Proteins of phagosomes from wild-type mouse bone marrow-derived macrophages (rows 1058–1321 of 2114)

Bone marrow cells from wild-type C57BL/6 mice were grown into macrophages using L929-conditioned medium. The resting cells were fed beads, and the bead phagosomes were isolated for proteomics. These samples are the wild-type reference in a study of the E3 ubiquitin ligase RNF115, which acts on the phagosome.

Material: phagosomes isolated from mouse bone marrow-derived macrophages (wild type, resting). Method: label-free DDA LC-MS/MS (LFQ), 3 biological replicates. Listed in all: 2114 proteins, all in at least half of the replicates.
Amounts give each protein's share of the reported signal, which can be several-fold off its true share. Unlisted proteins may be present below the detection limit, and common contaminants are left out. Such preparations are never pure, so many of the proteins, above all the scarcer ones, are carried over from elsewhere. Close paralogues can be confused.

| Rank | Gene | Accession | Share (ppm) | Detected in | Known location |
| --- | --- | --- | --- | --- | --- |
| 1058 | Wdfy2 | Q8BUB4 | 51 | 3/3 | endosome and early endosome |
| 1059 | Pdha1 | P35486 | 51 | 3/3 | mitochondrion |
| 1060 | Pym1 | Q8CHP5 | 50 | 3/3 | cytoplasm and nucleus |
| 1061 | Clec5a | Q9R007 | 50 | 3/3 | cell membrane |
| 1062 | Mink1 | Q9JM52 | 50 | 3/3 | cytoplasm and postsynaptic density |
| 1063 | Pzp | Q61838 | 50 | 3/3 | secreted |
| 1064 | Ybx1 | P62960 | 50 | 3/3 | cytoplasm and nucleus |
| 1065 | Map4k4 | P97820 | 50 | 3/3 | cytoplasm |
| 1066 | Tollip | Q9QZ06 | 50 | 3/3 | cytoplasm and endosome |
| 1067 | Clec7a | Q6QLQ4 | 50 | 3/3 | cell membrane |
| 1068 | Thbs4 | Q9Z1T2 | 50 | 3/3 | endoplasmic reticulum and sarcoplasmic reticulum |
| 1069 | Ufl1 | Q8CCJ3 | 49 | 3/3 | endoplasmic reticulum and cytoplasm |
| 1070 | Gabarap | Q9DCD6 | 49 | 3/3 | cytoplasmic vesicle and autophagosome membrane |
| 1071 | Lss | Q8BLN5 | 49 | 3/3 | endoplasmic reticulum |
| 1072 | Pdlim2 | Q8R1G6 | 49 | 3/3 | cytoplasm and cytoskeleton |
| 1073 | Ppm1h | Q3UYC0 | 49 | 3/3 | nucleus and cytoplasm |
| 1074 | Commd10 | Q8JZY2 | 49 | 3/3 | cytoplasm and nucleus |
| 1075 | Itsn2 | Q9Z0R6 | 49 | 3/3 | cytoplasm |
| 1076 | Ccar2 | Q8VDP4 | 48 | 3/3 | nucleus and cytoplasm |
| 1077 | Arfgap3 | Q9D8S3 | 48 | 3/3 | cytoplasm and Golgi |
| 1078 | Slc15a4 | Q91W98 | 48 | 3/3 | lysosome and endosome membrane |
| 1079 | Vps41 | Q5KU39 | 48 | 3/3 | endosome membrane and late endosome membrane |
| 1080 | Cd63 | P41731 | 48 | 3/3 | cell membrane and lysosome |
| 1081 | Yif1b | Q9CX30 | 48 | 3/3 | endoplasmic reticulum and Golgi |
| 1082 | Dhrs7 | Q9CXR1 | 48 | 3/3 | endoplasmic reticulum |
| 1083 | Tmem106b | Q80X71 | 48 | 3/3 | late endosome membrane and lysosome |
| 1084 | Srrt | Q99MR6 | 48 | 3/3 | nucleus and nucleoplasm |
| 1085 | Oat | P29758 | 48 | 3/3 | mitochondrion |
| 1086 | Scfd1 | Q8BRF7 | 48 | 3/3 | cytoplasm and endoplasmic reticulum |
| 1087 | Nectin2 | P32507 | 48 | 3/3 | cell membrane |
| 1088 | Lpxn | Q99N69 | 48 | 3/3 | cytoplasm and cell junction |
| 1089 | Emc7 | Q9EP72 | 48 | 3/3 | endoplasmic reticulum |
| 1090 | Adpgk | Q8VDL4 | 47 | 3/3 | secreted |
| 1091 | Csf2ra | Q00941 | 47 | 3/3 | membrane |
| 1092 | Os9 | Q8K2C7 | 47 | 3/3 | endoplasmic reticulum |
| 1093 | Lnpk | Q7TQ95 | 47 | 3/3 | endoplasmic reticulum |
| 1094 | Arfgap2 | Q99K28 | 47 | 3/3 | cytoplasm and Golgi |
| 1095 | Aifm1 | Q9Z0X1 | 47 | 3/3 | mitochondrion and cytoplasm |
| 1096 | Cstf2 | Q8BIQ5 | 47 | 3/3 | nucleus |
| 1097 | Pla2g15 | Q8VEB4 | 46 | 2/3 | secreted and lysosome |
| 1098 | Akap10 | O88845 | 46 | 3/3 | mitochondrion and membrane |
| 1099 | Tyk2 | Q9R117 | 46 | 3/3 |  |
| 1100 | Akr1a1 | Q9JII6 | 46 | 3/3 | cytoplasm and cytosol |
| 1101 | Hacd2 | Q9D3B1 | 46 | 3/3 | endoplasmic reticulum |
| 1102 | Htatip2 | Q9Z2G9 | 46 | 3/3 | cytoplasm |
| 1103 | Rps23 | P62267 | 46 | 3/3 | cytoplasm and cytosol |
| 1104 | Nploc4 | P60670 | 46 | 3/3 | cytoplasm and cytosol |
| 1105 | Cpt1a | P97742 | 46 | 3/3 | mitochondrion |
| 1106 | Pspc1 | Q8R326 | 46 | 3/3 | nucleus and nucleolus |
| 1107 | Bax | Q07813 | 46 | 3/3 | mitochondrion and cytoplasm |
| 1108 | Gatd3 | Q9D172 | 46 | 3/3 | mitochondrion |
| 1109 | Eif3f | Q9DCH4 | 46 | 2/3 | cytoplasm |
| 1110 | Ccny | Q8BGU5 | 46 | 3/3 | cell membrane |
| 1111 | Pck2 | Q8BH04 | 45 | 3/3 | mitochondrion |
| 1112 | Gapvd1 | Q6PAR5 | 45 | 3/3 | membrane and endosome |
| 1113 | Mdfic | Q8BX65 | 45 | 3/3 | cytoplasm and secreted |
| 1114 | Clec4a | Q9QZ15 | 45 | 3/3 | cell membrane |
| 1115 | Pdlim4 | P70271 | 45 | 3/3 | cytoplasm and cytoskeleton |
| 1116 | Stx6 | Q9JKK1 | 45 | 3/3 | Golgi and recycling endosome membrane |
| 1117 | Flii | Q9JJ28 | 45 | 3/3 | nucleus and cytoplasm |
| 1118 | Prpf31 | Q8CCF0 | 45 | 3/3 | nucleus and cajal body |
| 1119 | Ptpre | P49446 | 45 | 3/3 | cell membrane and cytoplasm |
| 1120 | Ctdsp1 | P58466 | 45 | 3/3 | nucleus |
| 1121 | Calu | O35887 | 45 | 3/3 | endoplasmic reticulum and Golgi |
| 1122 | Ctsh | P49935 | 45 | 3/3 | lysosome |
| 1123 | Sdha | Q8K2B3 | 45 | 3/3 | mitochondrion |
| 1124 | Trappc10 | Q3TLI0 | 45 | 3/3 | Golgi |
| 1125 | Atp5mk | Q78IK2 | 45 | 3/3 | mitochondrion |
| 1126 | Luzp1 | Q8R4U7 | 45 | 3/3 | cytoplasm and cytoskeleton |
| 1127 | Frg1 | P97376 | 45 | 3/3 | nucleus and cajal body |
| 1128 | Cyc1 | Q9D0M3 | 44 | 3/3 | mitochondrion |
| 1129 | Sqstm1 | Q64337 | 44 | 3/3 | cytoplasmic vesicle and autophagosome |
| 1130 | Spryd7 | Q3TFQ1 | 44 | 3/3 |  |
| 1131 | Pdhb | Q9D051 | 44 | 3/3 | mitochondrion |
| 1132 | Lrrc8d | Q8BGR2 | 44 | 3/3 | cell membrane and endoplasmic reticulum |
| 1133 | Slc1a5 | P51912 | 44 | 3/3 | cell membrane and melanosome |
| 1134 | Atp8a1 | P70704 | 44 | 3/3 | cytoplasmic vesicle and secretory vesicle |
| 1135 | Ran | P62827 | 44 | 2/3 | nucleus and cytoplasm |
| 1136 | Shmt2 | Q9CZN7 | 44 | 3/3 | mitochondrion and cytoplasm |
| 1137 | Slc38a2 | Q8CFE6 | 44 | 3/3 | cell membrane |
| 1138 | Slc25a4 | P48962 | 44 | 3/3 | mitochondrion and membrane |
| 1139 | Atp5me | Q06185 | 44 | 3/3 | mitochondrion |
| 1140 | Arhgap30 | Q640N3 | 44 | 3/3 | cytoplasmic vesicle |
| 1141 | Abcd3 | P55096 | 44 | 3/3 | peroxisome |
| 1142 | Osbpl9 | A2A8Z1 | 44 | 3/3 | late endosome membrane and Golgi |
| 1143 | Pik3ap1 | Q9EQ32 | 43 | 3/3 | cytoplasm and cell membrane |
| 1144 | Dag1 | Q62165 | 43 | 3/3 | secreted and extracellular space |
| 1145 | Lrrc8a | Q80WG5 | 43 | 3/3 | cell membrane and lysosome |
| 1146 | Wasf2 | Q8BH43 | 43 | 3/3 | cytoplasm and cytoskeleton |
| 1147 | Fndc3a | Q8BX90 | 43 | 3/3 | Golgi |
| 1148 | Prkacb | P68181 | 43 | 3/3 | cytoplasm and cell membrane |
| 1149 | Trappc12 | Q8K2L8 | 43 | 3/3 | endoplasmic reticulum and nucleus |
| 1150 | Tcp1 | P11983 | 43 | 3/3 | cytoplasm and cytosol |
| 1151 | Paics | Q9DCL9 | 43 | 3/3 |  |
| 1152 | Eif3g | Q9Z1D1 | 42 | 3/3 | cytoplasm and nucleus |
| 1153 | Orai1 | Q8BWG9 | 42 | 2/3 | cell membrane and basolateral cell membrane |
| 1154 | Gigyf2 | Q6Y7W8 | 42 | 3/3 |  |
| 1155 | Rab13 | Q9DD03 | 42 | 3/3 | cell membrane and cytoplasmic vesicle membrane |
| 1156 | Ergic1 | Q9DC16 | 42 | 3/3 | endoplasmic reticulum and Golgi |
| 1157 | Fblim1 | Q71FD7 | 42 | 3/3 | cell junction and focal adhesion |
| 1158 | Cybc1 | Q3TYS2 | 42 | 3/3 | endoplasmic reticulum |
| 1159 | Ppil2 | Q9D787 | 42 | 3/3 | nucleus |
| 1160 | Lrmda | Q9D9B4 | 42 | 3/3 |  |
| 1161 | Galns | Q571E4 | 42 | 3/3 | lysosome |
| 1162 | Spcs3 | Q6ZWQ7 | 42 | 2/3 | endoplasmic reticulum |
| 1163 | Dennd4c | A6H8H2 | 42 | 3/3 | cytoplasmic vesicle membrane and cell membrane |
| 1164 | Eps15l1 | Q60902 | 42 | 3/3 | cell membrane and nucleus |
| 1165 | Ahcyl1 | Q80SW1 | 42 | 3/3 | endoplasmic reticulum and cytoplasm |
| 1166 | Cdk18 | Q04899 | 42 | 3/3 |  |
| 1167 | Cnp | P16330 | 41 | 3/3 | membrane and melanosome |
| 1168 | Dnajc10 | Q9DC23 | 41 | 3/3 | endoplasmic reticulum |
| 1169 | Eef1d | P57776 | 41 | 3/3 | nucleus |
| 1170 | Trappc9 | Q3U0M1 | 41 | 3/3 | Golgi and endoplasmic reticulum |
| 1171 | Eif4e | P63073 | 41 | 3/3 | cytoplasm and p-body |
| 1172 | Acsl1 | P41216 | 41 | 3/3 | mitochondrion and peroxisome |
| 1173 | Clta | O08585 | 41 | 3/3 | cytoplasmic vesicle membrane and membrane |
| 1174 | Capns1 | O88456 | 41 | 3/3 | cytoplasm and cell membrane |
| 1175 | Cnnm3 | Q32NY4 | 41 | 3/3 | cell membrane |
| 1176 | Asap1 | Q9QWY8 | 41 | 3/3 | cytoplasm and membrane |
| 1177 | Cdv3 | Q4VAA2 | 41 | 3/3 | cytoplasm |
| 1178 | Osbpl11 | Q8CI95 | 41 | 3/3 | late endosome membrane and Golgi |
| 1179 | Emc10 | Q3TAS6 | 41 | 3/3 | secreted and endoplasmic reticulum |
| 1180 | Ckb | Q04447 | 41 | 3/3 | cytoplasm and cytosol |
| 1181 | Icam2 | P35330 | 41 | 3/3 | membrane and cell projection |
| 1182 | Ndufa4 | Q62425 | 41 | 2/3 | mitochondrion |
| 1183 | Atp7a | Q64430 | 41 | 3/3 | Golgi and cell membrane |
| 1184 | Rps17 | P63276 | 40 | 3/3 | cytoplasm and nucleus |
| 1185 | Acadm | P45952 | 40 | 3/3 | mitochondrion |
| 1186 | Sh3gl1 | Q62419 | 40 | 3/3 | cytoplasm and early endosome membrane |
| 1187 | Gpaa1 | Q9WTK3 | 40 | 3/3 | endoplasmic reticulum |
| 1188 | Strn | O55106 | 40 | 3/3 | cytoplasm and membrane |
| 1189 | Rbms1 | Q91W59 | 40 | 3/3 | nucleus |
| 1190 | Cmpk1 | Q9DBP5 | 40 | 3/3 | nucleus and cytoplasm |
| 1191 | Preb | Q9WUQ2 | 40 | 3/3 | endoplasmic reticulum and nucleus |
| 1192 | Fcgr4 | A0A0B4J1G0 | 40 | 3/3 | cell membrane |
| 1193 | Rps21 | Q9CQR2 | 39 | 3/3 | cytoplasm and cytosol |
| 1194 | Mcrip1 | Q3UGS4 | 39 | 3/3 | nucleus and cytoplasm |
| 1195 | Tpd52l2 | Q9CYZ2 | 39 | 3/3 |  |
| 1196 | Ubxn6 | Q99PL6 | 39 | 3/3 | cytoplasm and cytosol |
| 1197 | Amfr | Q9R049 | 39 | 3/3 | endoplasmic reticulum |
| 1198 | Acbd5 | Q5XG73 | 39 | 3/3 | peroxisome |
| 1199 | Naca | P70670 | 39 | 3/3 | cytoplasm and nucleus |
| 1200 | Nup62 | Q63850 | 39 | 2/3 | nucleus and nuclear pore complex |
| 1201 | Purb | O35295 | 39 | 3/3 | nucleus |
| 1202 | Hycc1 | Q6P9N1 | 39 | 3/3 | cytoplasm and cytosol |
| 1203 | H1-2 | P15864 | 39 | 3/3 | nucleus and chromosome |
| 1204 | Rraga/Rragb | Q80X95 | 39 | 3/3 | cytoplasm and nucleus |
| 1205 | Snrpd1 | P62315 | 39 | 3/3 | cytoplasm and cytosol |
| 1206 | Tbl2 | Q9R099 | 38 | 3/3 |  |
| 1207 | Khsrp | Q3U0V1 | 38 | 3/3 | nucleus and cytoplasm |
| 1208 | Tpcn1 | Q9EQJ0 | 38 | 3/3 | lysosome and endosome membrane |
| 1209 | Smg9 | Q9DB90 | 38 | 3/3 |  |
| 1210 | Peak1 | Q69Z38 | 38 | 3/3 | cytoplasm and cytoskeleton |
| 1211 | Arl6ip5 | Q8R5J9 | 38 | 3/3 | endoplasmic reticulum and cell membrane |
| 1212 | Dpep2 | Q8C255 | 38 | 3/3 | membrane |
| 1213 | Dnajc5 | P60904 | 38 | 3/3 | cytoplasm and cytosol |
| 1214 | Pld1 | Q9Z280 | 38 | 3/3 | cytoplasm and perinuclear region |
| 1215 | Ostm1 | Q8BGT0 | 38 | 3/3 | lysosome |
| 1216 | Serpinf1 | P97298 | 38 | 3/3 | secreted and melanosome |
| 1217 | Rer1 | Q9CQU3 | 38 | 3/3 | Golgi |
| 1218 | Map2k2 | Q63932 | 38 | 3/3 | cytoplasm and membrane |
| 1219 | Cemip2 | Q5FWI3 | 38 | 3/3 | cell membrane |
| 1220 | Hnrnpul1 | Q8VDM6 | 37 | 3/3 | nucleus |
| 1221 | Slc39a7 | Q31125 | 37 | 3/3 | endoplasmic reticulum and Golgi |
| 1222 | Comt | O88587 | 37 | 3/3 | cytoplasm and cell membrane |
| 1223 | Fam234a | Q8C0Z1 | 37 | 3/3 | membrane |
| 1224 | Cd302 | Q9DCG2 | 37 | 3/3 | membrane and cell projection |
| 1225 | Sra1 | Q80VJ2 | 37 | 3/3 | nucleus and cytoplasm |
| 1226 | Gosr2 | O35166 | 37 | 3/3 | Golgi and endoplasmic reticulum |
| 1227 | Casp1 | P29452 | 37 | 3/3 | cytoplasm and cell membrane |
| 1228 | Cyb5r1 | Q9DB73 | 37 | 3/3 | membrane |
| 1229 | Spcs1 | Q9D958 | 37 | 2/3 | endoplasmic reticulum |
| 1230 | Tfe3 | Q64092 | 37 | 3/3 | cytoplasm and cytosol |
| 1231 | Rai14 | Q9EP71 | 37 | 3/3 | cytoplasm and cytoskeleton |
| 1232 | Bst1 | Q64277 | 36 | 3/3 | cell membrane |
| 1233 | Gpd2 | Q64521 | 36 | 3/3 | mitochondrion |
| 1234 | Gls | D3Z7P3 | 36 | 3/3 | mitochondrion and cytoplasm |
| 1235 | Znf207 | Q9JMD0 | 36 | 3/3 | nucleus and chromosome |
| 1236 | Vps26c | O35075 | 36 | 3/3 | endosome |
| 1237 | Plscr3 | Q9JIZ9 | 36 | 3/3 | mitochondrion and nucleus |
| 1238 | Acads | Q07417 | 36 | 3/3 | mitochondrion |
| 1239 | Snw1 | Q9CSN1 | 36 | 3/3 | nucleus |
| 1240 | Slc25a13 | Q9QXX4 | 36 | 3/3 | mitochondrion |
| 1241 | Mbp | P04370 | 36 | 2/3 | myelin membrane and cytoplasm |
| 1242 | Arid1a | A2BH40 | 36 | 3/3 | nucleus |
| 1243 | Rcn2 | Q8BP92 | 36 | 3/3 | endoplasmic reticulum |
| 1244 | Rps2 | P25444 | 36 | 3/3 | cytoplasm and nucleus |
| 1245 | G6pdx | Q00612 | 36 | 3/3 | cytoplasm and cytosol |
| 1246 | Pura | P42669 | 36 | 3/3 | nucleus |
| 1247 | Taldo1 | Q93092 | 36 | 3/3 | nucleus and cytoplasm |
| 1248 | Gpr137b | Q8BNQ3 | 36 | 3/3 | lysosome |
| 1249 | Tomm34 | Q9CYG7 | 35 | 3/3 | cytoplasm and mitochondrion |
| 1250 | Kpnb1 | P70168 | 35 | 3/3 | cytoplasm and nucleus |
| 1251 | Rpl13 | P47963 | 35 | 2/3 | cytoplasm |
| 1252 | Git2 | Q9JLQ2 | 35 | 3/3 |  |
| 1253 | Phgdh | Q61753 | 35 | 3/3 |  |
| 1254 | Wdr45b | Q9CR39 | 35 | 3/3 | preautophagosomal structure and lysosome |
| 1255 | Uba1 | Q02053 | 35 | 3/3 | cytoplasm and mitochondrion |
| 1256 | Cep55 | Q8BT07 | 35 | 2/3 | cytoplasm and cytoskeleton |
| 1257 | Eng | Q63961 | 35 | 2/3 | cell membrane |
| 1258 | Erc1 | Q99MI1 | 35 | 3/3 | cytoplasm and cytoskeleton |
| 1259 | Ccdc50 | Q810U5 | 35 | 3/3 | cytoplasm |
| 1260 | Commd2 | Q8BXC6 | 35 | 3/3 | cytoplasm |
| 1261 | Stxbp1 | O08599 | 34 | 3/3 | cytoplasm and cytosol |
| 1262 | Cd37 | Q61470 | 34 | 3/3 | cell membrane |
| 1263 | Tgfbi | P82198 | 34 | 3/3 | secreted and extracellular space |
| 1264 | Rragc | Q99K70 | 34 | 3/3 | cytoplasm and nucleus |
| 1265 | Abca7 | Q91V24 | 34 | 3/3 | cell membrane and Golgi |
| 1266 | Rps3a | P97351 | 34 | 3/3 | cytoplasm and nucleus |
| 1267 | Sorl1 | O88307 | 34 | 3/3 | Golgi and endosome membrane |
| 1268 | Micall2 | Q3TN34 | 34 | 3/3 | cell membrane and cell junction |
| 1269 | Pip4k2a | O70172 | 34 | 3/3 | cell membrane and nucleus |
| 1270 | FAM120A | Q6A0A9 | 34 | 3/3 | cytoplasm and cell membrane |
| 1271 | Bcat2 | O35855 | 34 | 3/3 | mitochondrion |
| 1272 | Col6a1 | Q04857 | 34 | 3/3 | secreted and extracellular space |
| 1273 | Mtch2 | Q791V5 | 34 | 3/3 | mitochondrion |
| 1274 | Pag1 | Q3U1F9 | 34 | 3/3 | cell membrane |
| 1275 | Taok3 | Q8BYC6 | 34 | 3/3 | cytoplasm and cell membrane |
| 1276 | Marcks | P26645 | 33 | 3/3 | cell membrane and cytoplasm |
| 1277 | Abcd1 | P48410 | 33 | 3/3 | peroxisome and mitochondrion |
| 1278 | Slc27a4 | Q91VE0 | 33 | 3/3 | endoplasmic reticulum |
| 1279 | Erlin1 | Q91X78 | 33 | 3/3 | endoplasmic reticulum |
| 1280 | Nup214 | Q80U93 | 33 | 2/3 | nucleus and nuclear pore complex |
| 1281 | Pde8a | O88502 | 33 | 3/3 |  |
| 1282 | Cbl | P22682 | 33 | 3/3 | cytoplasm and cell membrane |
| 1283 | Cfp | P11680 | 33 | 3/3 | secreted |
| 1284 | Mon1b | Q8BMQ8 | 33 | 3/3 |  |
| 1285 | H2-T23 | P06339 | 33 | 3/3 | membrane |
| 1286 | Ptrh2 | Q8R2Y8 | 33 | 3/3 | mitochondrion |
| 1287 | Mbnl1 | Q9JKP5 | 33 | 2/3 | nucleus and cytoplasm |
| 1288 | Pycr2 | Q922Q4 | 33 | 3/3 | cytoplasm and mitochondrion |
| 1289 | Pgap1 | Q3UUQ7 | 33 | 3/3 | endoplasmic reticulum |
| 1290 | Ivd | Q9JHI5 | 33 | 3/3 | mitochondrion |
| 1291 | Notch2 | O35516 | 33 | 3/3 | cell membrane and nucleus |
| 1292 | Daam1 | Q8BPM0 | 33 | 3/3 | cytoplasm and cytoskeleton |
| 1293 | Cdk1 | P11440 | 33 | 3/3 | nucleus and cytoplasm |
| 1294 | Kifc1 | Q9QWT9 | 32 | 3/3 | nucleus and cytoplasm |
| 1295 | Atxn2 | O70305 | 32 | 3/3 | cytoplasm |
| 1296 | Sf3b1 | Q99NB9 | 32 | 3/3 | nucleus |
| 1297 | Selenof | Q9ERR7 | 32 | 3/3 | endoplasmic reticulum |
| 1298 | Myo18a | Q9JMH9 | 32 | 3/3 | Golgi and cytoplasm |
| 1299 | Ube2l3 | P68037 | 32 | 3/3 | nucleus and cytoplasm |
| 1300 | Tmem120a | Q8C1E7 | 32 | 3/3 | cell membrane and nucleus |
| 1301 | Ttc7a | Q8BGB2 | 32 | 3/3 | cytoplasm and cell membrane |
| 1302 | Ezr | P26040 | 32 | 3/3 | apical cell membrane and cell projection |
| 1303 | Ninj1 | O70131 | 32 | 3/3 | cell membrane and synaptic cell membrane |
| 1304 | Pofut1 | Q91ZW2 | 32 | 3/3 | endoplasmic reticulum |
| 1305 | Sfxn1 | Q99JR1 | 32 | 3/3 | mitochondrion |
| 1306 | Ubxn4 | Q8VCH8 | 31 | 3/3 | endoplasmic reticulum and nucleus |
| 1307 | Limd1 | Q9QXD8 | 31 | 2/3 | cytoplasm and nucleus |
| 1308 | Sec13 | Q9D1M0 | 31 | 3/3 | cytoplasmic vesicle and copii-coated vesicle membrane |
| 1309 | Slc9a7 | Q8BLV3 | 31 | 3/3 | Golgi and recycling endosome membrane |
| 1310 | Slc39a10 | Q6P5F6 | 31 | 3/3 | cell membrane and apical cell membrane |
| 1311 | Septin9 | Q80UG5 | 31 | 3/3 | cytoplasm and cytoskeleton |
| 1312 | Cttnbp2nl | Q99LJ0 | 31 | 3/3 | cell projection and lamellipodium |
| 1313 | Xrn1 | P97789 | 31 | 3/3 | cytoplasm |
| 1314 | Fen1 | P39749 | 31 | 3/3 | nucleus and nucleolus |
| 1315 | Pclaf | Q9CQX4 | 31 | 3/3 | nucleus and cytoplasm |
| 1316 | Faf2 | Q3TDN2 | 31 | 3/3 | cytoplasm and lipid droplet |
| 1317 | Ppp1cb | P62141 | 31 | 3/3 | cytoplasm and nucleus |
| 1318 | Dglucy | Q8BH86 | 31 | 3/3 | mitochondrion |
| 1319 | Gaa | P70699 | 30 | 2/3 | lysosome |
| 1320 | Pcmt1 | P23506 | 30 | 3/3 | cytoplasm and cytosol |
| 1321 | Eepd1 | Q3TGW2 | 30 | 3/3 |  |